# Mus musculus Kelch repeat and BTB (POZ) domain containing 7 (Kbtbd7)

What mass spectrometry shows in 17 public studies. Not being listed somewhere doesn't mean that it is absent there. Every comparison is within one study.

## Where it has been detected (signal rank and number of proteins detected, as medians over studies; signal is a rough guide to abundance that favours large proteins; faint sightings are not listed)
- MIN6 cells | #1300 of 8300 (1 study)
- oocytes and preimplantation embryos | #800 of 2600 (1 study)
- oocytes | #820 of 1800 (2 studies, 610 to 1000)
- bone marrow neutrophils | #1500 of 4200 (1 study)
- full-grown oocytes | #1700 of 4200 (1 study)
- lung neutrophils | #1900 of 4200 (1 study)
- blood myeloid cells | #2900 of 6000 (1 study)
- blood progenitor cells | #5100 of 8300 (1 study)
- hippocampal neurons | #5300 of 8000 (1 study)
- glomeruli | #6000 of 9700 (1 study)
- cerebral cortex | #6000 of 8600 (1 study)
- brain | #6500 of 9900 (1 study)
- liver | #7100 of 11000 (1 study)
- kidney | #7200 of 11000 (1 study)

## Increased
- Slc6a6 (TauT) knockout vs wild type — Lin-negative leukemia stem cells sorted from spleens of leukemic mice — 1.7x (n=5)
- postnatal day 5 vs day 2 — oocytes isolated from mouse ovaries — 12x (n=6)
- postnatal day 10 vs day 5 — oocytes isolated from mouse ovaries — 1.6x (n=6)

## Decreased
- anti-CD40 (40 h) vs naive — B cells purified from lymph nodes of adult C57BL/6 mice — quantified only in naive (n=3)
- anti-IgM + anti-CD40 (40 h) vs naive — B cells purified from lymph nodes of adult C57BL/6 mice — quantified only in naive (n=3)
- LPS (24 h) vs untreated, in wild type cells — immortalized adult-derived mouse microglial (IMG) cells — 2x (n=3)
- 4F mini-oocytes (day 21) vs in vivo fully grown oocytes — oocyte-like cells (mini-oocytes) induced in culture from mouse embryonic stem cells vs fully grown oocytes collected from ovaries of mice — 8.2x (n=3)
- 8F mini-oocytes (day 21) vs in vivo fully grown oocytes — oocyte-like cells (mini-oocytes) induced in culture from mouse embryonic stem cells vs fully grown oocytes collected from ovaries of mice — 5.2x (n=3)